**Sus scrofa KDELR1 – ER lumen protein-retaining receptor [F2Z4Z3]**

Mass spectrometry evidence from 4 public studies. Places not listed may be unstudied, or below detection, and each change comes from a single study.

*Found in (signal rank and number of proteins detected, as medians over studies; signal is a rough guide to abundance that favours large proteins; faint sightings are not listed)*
- breast	no. 1200 of 2200 (1 study)
- artery	no. 1400 of 2100 (1 study)
- granulosa cells	no. 1800 of 3100 (1 study)
- lung	no. 3300 of 6100 (1 study)
- pituitary gland	no. 4000 of 6400 (1 study)